**yusU Uncharacterized protein YusU, Bacillus subtilis [O32187]**

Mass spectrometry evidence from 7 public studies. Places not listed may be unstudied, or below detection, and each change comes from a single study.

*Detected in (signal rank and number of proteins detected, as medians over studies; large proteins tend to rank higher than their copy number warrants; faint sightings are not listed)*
* spores and germinating cells [no. 690 of 1500 (1 study)]
* spores [no. 790 of 1300 (1 study)]
* cultured cells [no. 920 of 1700 (4 studies, 840 to 1100)]
* pellicle biofilm [no. 1600 of 2500 (1 study)]

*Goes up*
* Bacillus subtilis PY79 wild-type cells | 3% ethanol (60 min) vs untreated | 2.1-fold (n=3)
* Bacillus subtilis PY79 cells with clean deletion of rsbRA-rsbS and all other stressosome components | 3% ethanol (60 min) vs untreated, in stressosome deletion strain | 4.5-fold (n=3)
* Bacillus subtilis PY79 cells with stop codons in rsbRA and rsbS and deletion of other stressosome components | 3% ethanol (60 min) vs untreated, in rsbRA/rsbS stop-codon strain | 3.5-fold (n=3)
* Bacillus subtilis PY79 cells with clean deletion of rsbRA-rsbS and all other stressosome components vs Bacillus subtilis PY79 wild-type cells | stressosome component deletion vs wild type, untreated | 1.6-fold (n=3)
* Bacillus subtilis 168 cells grown in LB | transition phase vs late exponential phase, ymcA deletion | 1.8-fold (n=4)
* pellicle biofilm of Bacillus subtilis NCIB 3610 | 20 h vs 8 h of biofilm growth | 3.1-fold (n=3)
* pellicle biofilm of Bacillus subtilis NCIB 3610 | 32 h vs 8 h of biofilm growth | 2.3-fold (n=3)